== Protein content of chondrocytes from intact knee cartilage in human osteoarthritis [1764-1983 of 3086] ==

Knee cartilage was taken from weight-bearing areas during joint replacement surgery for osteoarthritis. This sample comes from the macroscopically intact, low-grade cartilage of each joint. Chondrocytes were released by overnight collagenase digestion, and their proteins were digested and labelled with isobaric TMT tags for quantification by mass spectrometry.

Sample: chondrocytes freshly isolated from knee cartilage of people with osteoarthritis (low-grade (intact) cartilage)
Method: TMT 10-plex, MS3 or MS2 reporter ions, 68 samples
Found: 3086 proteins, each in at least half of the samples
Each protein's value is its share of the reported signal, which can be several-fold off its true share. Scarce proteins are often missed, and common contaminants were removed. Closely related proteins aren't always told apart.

Rank	Gene name	Protein id	Description	Amount (ppm)	Seen in
1764	ARHGEF7	Q14155	Rho guanine nucleotide exchange factor 7	47	59/68
1765	UFM1	P61960	Ubiquitin-fold modifier 1	47	54/68
1766	CAB39	Q9Y376	Calcium-binding protein 39	47	68/68
1767	GNB4	Q9HAV0	Guanine nucleotide-binding protein subunit beta-4	46	59/68
1768	NUFIP2	Q7Z417	FMR1-interacting protein NUFIP2	46	63/68
1769	TOMM34	Q15785	Mitochondrial import receptor subunit TOM34	46	68/68
1770	PCBP2	Q15366	Poly(rC)-binding protein 2	46	68/68
1771	SMNDC1	O75940	Survival of motor neuron-related-splicing factor 30	46	68/68
1772	LRRFIP2	Q9Y608	Leucine-rich repeat flightless-interacting protein 2	46	63/68
1773	PAFAH1B3	Q15102	Platelet-activating factor acetylhydrolase IB subunit alpha1	46	68/68
1774	NAA10	P41227	N-alpha-acetyltransferase 10	46	68/68
1775	TMPO	P42167	Lamina-associated polypeptide 2, isoforms beta/gamma	46	59/68
1776	EEFSEC	P57772	Selenocysteine-specific elongation factor	46	58/68
1777	DCTD	P32321	Deoxycytidylate deaminase	46	59/68
1778	PPCS	Q9HAB8	Phosphopantothenate--cysteine ligase	46	68/68
1779	SNRPD1	P62314	Small nuclear ribonucleoprotein Sm D1	46	68/68
1780	FAM98C	Q17RN3	Protein FAM98C	46	63/68
1781	BAG2	O95816	BAG family molecular chaperone regulator 2	46	68/68
1782	HSPBP1	Q9NZL4	Hsp70-binding protein 1	46	68/68
1783	FN3K	Q9H479	Fructosamine-3-kinase	46	58/68
1784	RABGEF1	Q9UJ41	Rab5 GDP/GTP exchange factor	45	63/68
1785	WDFY1	Q8IWB7	WD repeat and FYVE domain-containing protein 1	45	63/68
1786	ATP6V1H	Q9UI12	V-type proton ATPase subunit H	45	63/68
1787	ATP6V1D	Q9Y5K8	V-type proton ATPase subunit D	45	68/68
1788	EFS	O43281	Embryonal Fyn-associated substrate	45	63/68
1789	AFG3L2	Q9Y4W6	Mitochondrial inner membrane m-AAA protease component AFG3L2	45	53/68
1790	COG1	Q8WTW3	Conserved oligomeric Golgi complex subunit 1	45	68/68
1791	ANK3	Q12955	Ankyrin-3	45	63/68
1792	UBE3A	Q05086	Ubiquitin-protein ligase E3A	45	68/68
1793	CD44	P16070	CD44 antigen	45	63/68
1794	PSAP	P07602	Prosaposin	45	58/68
1795	CYB5R2	Q6BCY4	NADH-cytochrome b5 reductase 2	45	63/68
1796	PDK3	Q15120	[Pyruvate dehydrogenase (acetyl-transferring)] kinase isozyme 3, mitochondrial	45	68/68
1797	BLMH	Q13867	Bleomycin hydrolase	45	58/68
1798	SELENOF	O60613	Selenoprotein F	45	68/68
1799	SCYL1	Q96KG9	N-terminal kinase-like protein	45	68/68
1800	DRG1	Q9Y295	Developmentally-regulated GTP-binding protein 1	45	68/68
1801	B2M	P61769	Beta-2-microglobulin	45	63/68
1802	CARM1	Q86X55	Histone-arginine methyltransferase CARM1	45	68/68
1803	CNMD	O75829	Leukocyte cell-derived chemotaxin 1	45	68/68
1804	PPP2CA	P67775	Serine/threonine-protein phosphatase 2A catalytic subunit alpha isoform	45	63/68
1805	CARMIL1	Q5VZK9	F-actin-uncapping protein LRRC16A	45	68/68
1806	SEH1L	Q96EE3	Nucleoporin SEH1	44	68/68
1807	PANK4	Q9NVE7	4'-phosphopantetheine phosphatase	44	68/68
1808	VPS45	Q9NRW7	Vacuolar protein sorting-associated protein 45	44	54/68
1809	ZNF512	Q96ME7	Zinc finger protein 512	44	58/68
1810	THUMPD1	Q9NXG2	THUMP domain-containing protein 1	44	59/68
1811	APPL2	Q8NEU8	DCC-interacting protein 13-beta	44	64/68
1812	TRMT112	Q9UI30	Multifunctional methyltransferase subunit TRM112-like protein	44	68/68
1813	BAIAP2	Q9UQB8	BAR/IMD domain-containing adapter protein 2	43	68/68
1814	PM20D2	Q8IYS1	Xaa-Arg dipeptidase	43	63/68
1815	PXN	P49023	Paxillin	43	63/68
1816	VAPB	O95292	Vesicle-associated membrane protein-associated protein B/C	43	54/68
1817	TRADD	Q15628	Tumor necrosis factor receptor type 1-associated DEATH domain protein	43	68/68
1818	RBBP9	O75884	Serine hydrolase RBBP9	43	63/68
1819	GNAS	Q5JWF2	Guanine nucleotide-binding protein G(s) subunit alpha isoforms XLas	43	53/68
1820	SLC25A12	O75746	Electrogenic aspartate/glutamate antiporter SLC25A12, mitochondrial	43	59/68
1821	AHNAK2	Q8IVF2	Protein AHNAK2	43	58/68
1822	CNN2	Q99439	Calponin-2	43	68/68
1823	STAMBP	O95630	STAM-binding protein	43	68/68
1824	AGPS	O00116	Alkyldihydroxyacetonephosphate synthase, peroxisomal	43	63/68
1825	EIF2B3	Q9NR50	Translation initiation factor eIF2B subunit gamma	42	58/68
1826	RPS6KA2	Q15349	Ribosomal protein S6 kinase alpha-2	42	63/68
1827	ABI3BP	Q7Z7G0	Target of Nesh-SH3	42	68/68
1828	TRPV4	Q9HBA0	Transient receptor potential cation channel subfamily V member 4	42	64/68
1829	SMOC1	Q9H4F8	SPARC-related modular calcium-binding protein 1	42	53/68
1830	SPP2	Q13103	Secreted phosphoprotein 24	42	63/68
1831	SPTB	P11277	Spectrin beta chain, erythrocytic	42	63/68
1832	RAB5B	P61020	Ras-related protein Rab-5B	42	68/68
1833	CHCHD2	Q9Y6H1	Coiled-coil-helix-coiled-coil-helix domain-containing protein 2	42	68/68
1834	DIABLO	Q9NR28	Diablo IAP-binding mitochondrial protein	42	68/68
1835	RCC1	P18754	Regulator of chromosome condensation	42	68/68
1836	YTHDF3	Q7Z739	YTH domain-containing family protein 3	42	63/68
1837	GLIPR2	Q9H4G4	Golgi-associated plant pathogenesis-related protein 1	42	63/68
1838	MYO1E	Q12965	Unconventional myosin-Ie	42	63/68
1839	NEK9	Q8TD19	Serine/threonine-protein kinase Nek9	42	68/68
1840	SCRG1	O75711	Scrapie-responsive protein 1	42	58/68
1841	TIMP3	P35625	Metalloproteinase inhibitor 3	42	54/68
1842	MTHFD2	P13995	Bifunctional methylenetetrahydrofolate dehydrogenase/cyclohydrolase, mitochondrial	42	53/68
1843	GNA11	P29992	Guanine nucleotide-binding protein subunit alpha-11	42	49/68
1844	GCLM	P48507	Glutamate--cysteine ligase regulatory subunit	42	68/68
1845	MYH10	P35580	Myosin-10	42	54/68
1846	EXOC2	Q96KP1	Exocyst complex component 2	42	63/68
1847	MAN2C1	Q9NTJ4	Alpha-mannosidase 2C1	42	68/68
1848	COX6B1	P14854	Cytochrome c oxidase subunit 6B1	42	68/68
1849	IFT25	Q9Y547	Intraflagellar transport protein 25 homolog	42	63/68
1850	TUBG1	P23258	Tubulin gamma-1 chain	42	64/68
1851	ISG20	Q96AZ6	Interferon-stimulated gene 20 kDa protein	42	63/68
1852	SEPTIN11	Q9NVA2	Septin-11	41	68/68
1853	NFAT5	O94916	Nuclear factor of activated T-cells 5	41	68/68
1854	TIMP1	P01033	Metalloproteinase inhibitor 1	41	68/68
1855	GOLPH3L	Q9H4A5	Golgi phosphoprotein 3-like	41	58/68
1856	TNFAIP6	P98066	Tumor necrosis factor-inducible gene 6 protein	41	63/68
1857	UNC45A	Q9H3U1	Protein unc-45 homolog A	41	63/68
1858	DBN1	Q16643	Drebrin	41	63/68
1859	UROD	P06132	Uroporphyrinogen decarboxylase	41	68/68
1860	HSDL2	Q6YN16	Hydroxysteroid dehydrogenase-like protein 2	41	63/68
1861	NHP2	Q9NX24	H/ACA ribonucleoprotein complex subunit 2	41	68/68
1862	INPPL1	O15357	Phosphatidylinositol 3,4,5-trisphosphate 5-phosphatase 2	41	59/68
1863	PIP4K2C	Q8TBX8	Phosphatidylinositol 5-phosphate 4-kinase type-2 gamma	41	68/68
1864	ABR	Q12979	Active breakpoint cluster region-related protein	41	58/68
1865	TIMM9	Q9Y5J7	Mitochondrial import inner membrane translocase subunit Tim9	41	63/68
1866	FNTA	P49354	Protein farnesyltransferase/geranylgeranyltransferase type-1 subunit alpha	40	63/68
1867	AGO1	Q9UL18	Protein argonaute-1	40	58/68
1868	NOP58	Q9Y2X3	Nucleolar protein 58	40	58/68
1869	NNT	Q13423	NAD(P) transhydrogenase, mitochondrial	40	54/68
1870	VPS13C	Q709C8	Intermembrane lipid transfer protein VPS13C	40	59/68
1871	NAA15	Q9BXJ9	N-alpha-acetyltransferase 15, NatA auxiliary subunit	40	68/68
1872	HINT2	Q9BX68	Adenosine 5'-monophosphoramidase HINT2	40	68/68
1873	CDKN2C	P42773	Cyclin-dependent kinase 4 inhibitor C	40	63/68
1874	GABPA	Q06546	GA-binding protein alpha chain	40	68/68
1875	CRISPLD1	Q9H336	Cysteine-rich secretory protein LCCL domain-containing 1	40	63/68
1876	SGSH	P51688	N-sulphoglucosamine sulphohydrolase	40	58/68
1877	EIF2B5	Q13144	Translation initiation factor eIF2B subunit epsilon	40	58/68
1878	RBM22	Q9NW64	Pre-mRNA-splicing factor RBM22	40	63/68
1879	G3BP2	Q9UN86	Ras GTPase-activating protein-binding protein 2	40	63/68
1880	RPA3	P35244	Replication protein A 14 kDa subunit	40	63/68
1881	AKT1	P31749	RAC-alpha serine/threonine-protein kinase	40	44/68
1882	OGA	O60502	Protein O-GlcNAcase	40	54/68
1883	C1QB	P02746	Complement C1q subcomponent subunit B	40	59/68
1884	DEFA1	P59665	Neutrophil defensin 1	40	63/68
1885	GPHN	Q9NQX3	Gephyrin	39	64/68
1886	ASNS	P08243	Asparagine synthetase [glutamine-hydrolyzing]	39	68/68
1887	DAZAP1	Q96EP5	DAZ-associated protein 1	39	63/68
1888	C4B	P0C0L5	Complement C4-B	39	59/68
1889	ADD1	P35611	Alpha-adducin	39	68/68
1890	RAB6A	P20340	Ras-related protein Rab-6A	39	54/68
1891	LSM7	Q9UK45	U6 snRNA-associated Sm-like protein LSm7	39	68/68
1892	RAB3GAP1	Q15042	Rab3 GTPase-activating protein catalytic subunit	39	68/68
1893	LYPLA2	O95372	Acyl-protein thioesterase 2	39	63/68
1894	PREX1	Q8TCU6	Phosphatidylinositol 3,4,5-trisphosphate-dependent Rac exchanger 1 protein	39	49/68
1895	SRSF10	O75494	Serine/arginine-rich splicing factor 10	39	68/68
1896	PSAT1	Q9Y617	Phosphoserine aminotransferase	39	63/68
1897	CD2BP2	O95400	CD2 antigen cytoplasmic tail-binding protein 2	39	53/68
1898	ATP6V1G1	O75348	V-type proton ATPase subunit G 1	39	63/68
1899	U2AF1	Q01081	Splicing factor U2AF 35 kDa subunit	39	63/68
1900	RBCK1	Q9BYM8	RanBP-type and C3HC4-type zinc finger-containing protein 1	39	68/68
1901	PTRH2	Q9Y3E5	Peptidyl-tRNA hydrolase 2, mitochondrial	38	68/68
1902	KPNA4	O00629	Importin subunit alpha-3	38	58/68
1903	EMC2	Q15006	ER membrane protein complex subunit 2	38	68/68
1904	COMMD3	Q9UBI1	COMM domain-containing protein 3	38	68/68
1905	CWC15	Q9P013	Spliceosome-associated protein CWC15 homolog	38	63/68
1906	ARHGEF6	Q15052	Rho guanine nucleotide exchange factor 6	38	68/68
1907	ATP1B3	P54709	Sodium/potassium-transporting ATPase subunit beta-3	38	53/68
1908	DNAJC11	Q9NVH1	DnaJ homolog subfamily C member 11	38	53/68
1909	ACAP2	Q15057	Arf-GAP with coiled-coil, ANK repeat and PH domain-containing protein 2	38	53/68
1910	PHKB	Q93100	Phosphorylase b kinase regulatory subunit beta	38	49/68
1911	RHOG	P84095	Rho-related GTP-binding protein RhoG	38	68/68
1912	ENY2	Q9NPA8	Transcription and mRNA export factor ENY2	38	63/68
1913	FN3KRP	Q9HA64	Ketosamine-3-kinase	38	63/68
1914	PCK2	Q16822	Phosphoenolpyruvate carboxykinase [GTP], mitochondrial	38	63/68
1915	IDUA	P35475	Alpha-L-iduronidase	37	54/68
1916	NDUFB10	O96000	NADH dehydrogenase [ubiquinone] 1 beta subcomplex subunit 10	37	63/68
1917	VKORC1	Q9BQB6	Vitamin K epoxide reductase complex subunit 1	37	53/68
1918	STRN3	Q13033	Striatin-3	37	63/68
1919	RAB21	Q9UL25	Ras-related protein Rab-21	37	64/68
1920	WRNIP1	Q96S55	ATPase WRNIP1	37	68/68
1921	CUX1	P39880	Homeobox protein cut-like 1	37	58/68
1922	FOSB	P53539	Protein FosB	37	64/68
1923	SLAIN2	Q9P270	SLAIN motif-containing protein 2	37	68/68
1924	ZC3HAV1L	Q96H79	Zinc finger CCCH-type antiviral protein 1-like	37	63/68
1925	ETHE1	O95571	Persulfide dioxygenase ETHE1, mitochondrial	37	63/68
1926	TNFAIP8	O95379	Tumor necrosis factor alpha-induced protein 8	37	58/68
1927	RAB1B	Q9H0U4	Ras-related protein Rab-1B	37	49/68
1928	POR	P16435	NADPH--cytochrome P450 reductase	37	63/68
1929	FUCA1	P04066	Tissue alpha-L-fucosidase	37	68/68
1930	SQSTM1	Q13501	Sequestosome-1	37	68/68
1931	RPE	Q96AT9	Ribulose-phosphate 3-epimerase	36	68/68
1932	COG6	Q9Y2V7	Conserved oligomeric Golgi complex subunit 6	36	63/68
1933	ACYP2	P14621	Acylphosphatase-2	36	63/68
1934	BABAM1	Q9NWV8	BRISC and BRCA1-A complex member 1	36	68/68
1935	COASY	Q13057	Bifunctional coenzyme A synthase	36	63/68
1936	GPX3	P22352	Glutathione peroxidase 3	36	50/68
1937	PEX14	O75381	Peroxisomal membrane protein PEX14	36	63/68
1938	RHOC	P08134	Rho-related GTP-binding protein RhoC	36	39/68
1939	DCTN6	O00399	Dynactin subunit 6	36	53/68
1940	HERC4	Q5GLZ8	Probable E3 ubiquitin-protein ligase HERC4	36	49/68
1941	EXOC7	Q9UPT5	Exocyst complex component 7	36	58/68
1942	DENND10P1	Q6NSW5	Putative DENN domain-containing protein 10 B	36	63/68
1943	LSM6	P62312	U6 snRNA-associated Sm-like protein LSm6	36	63/68
1944	STAT5A	P42229	Signal transducer and activator of transcription 5A	36	58/68
1945	CC2D1A	Q6P1N0	Coiled-coil and C2 domain-containing protein 1A	36	63/68
1946	SART1	O43290	U4/U6.U5 tri-snRNP-associated protein 1	36	68/68
1947	RBKS	Q9H477	Ribokinase	36	68/68
1948	CHLSN	Q9BRJ6	Protein cholesin	36	68/68
1949	HMOX2	P30519	Heme oxygenase 2	36	63/68
1950	PSMD7	P51665	26S proteasome non-ATPase regulatory subunit 7	35	68/68
1951	LRRC57	Q8N9N7	Leucine-rich repeat-containing protein 57	35	58/68
1952	GLYR1	Q49A26	Cytokine-like nuclear factor N-PAC	35	58/68
1953	HDAC2	Q92769	Histone deacetylase 2	35	53/68
1954	DYNLRB1	Q9NP97	Dynein light chain roadblock-type 1	35	39/68
1955	HDDC2	Q7Z4H3	5'-deoxynucleotidase HDDC2	35	64/68
1956	SNRPB2	P08579	U2 small nuclear ribonucleoprotein B''	35	44/68
1957	SGCD	Q92629	Delta-sarcoglycan	35	59/68
1958	STK39	Q9UEW8	STE20/SPS1-related proline-alanine-rich protein kinase	35	68/68
1959	BCKDHB	P21953	2-oxoisovalerate dehydrogenase subunit beta, mitochondrial	35	64/68
1960	RALB	P11234	Ras-related protein Ral-B	35	49/68
1961	ANKFY1	Q9P2R3	Rabankyrin-5	35	68/68
1962	CNPY3	Q9BT09	Protein canopy homolog 3	35	53/68
1963	AFDN	P55196	Afadin	35	63/68
1964	CFHR5	Q9BXR6	Complement factor H-related protein 5	35	39/68
1965	COG5	Q9UP83	Conserved oligomeric Golgi complex subunit 5	35	58/68
1966	CD109	Q6YHK3	CD109 antigen	35	68/68
1967	PAIP1	Q9H074	Polyadenylate-binding protein-interacting protein 1	34	63/68
1968	VPS37B	Q9H9H4	Vacuolar protein sorting-associated protein 37B	34	63/68
1969	RILPL1	Q5EBL4	RILP-like protein 1	34	68/68
1970	AKAP12	Q02952	A-kinase anchor protein 12	34	59/68
1971	IGF2BP2	Q9Y6M1	Insulin-like growth factor 2 mRNA-binding protein 2	34	68/68
1972	RAB10	P61026	Ras-related protein Rab-10	34	63/68
1973	ARL8A	Q96BM9	ADP-ribosylation factor-like protein 8A	34	53/68
1974	PRPF4	O43172	U4/U6 small nuclear ribonucleoprotein Prp4	34	68/68
1975	PKN2	Q16513	Serine/threonine-protein kinase N2	34	68/68
1976	YY1	P25490	Transcriptional repressor protein YY1	34	49/68
1977	TCERG1	O14776	Transcription elongation regulator 1	34	68/68
1978	PAIP2	Q9BPZ3	Polyadenylate-binding protein-interacting protein 2	34	68/68
1979	SSH3	Q8TE77	Protein phosphatase Slingshot homolog 3	34	64/68
1980	STT3A	P46977	Dolichyl-diphosphooligosaccharide--protein glycosyltransferase subunit STT3A	34	48/68
1981	ECI2	O75521	Enoyl-CoA delta isomerase 2	34	63/68
1982	RAPH1	Q70E73	Ras-associated and pleckstrin homology domains-containing protein 1	34	48/68
1983	PDE12	Q6L8Q7	2',5'-phosphodiesterase 12	34	63/68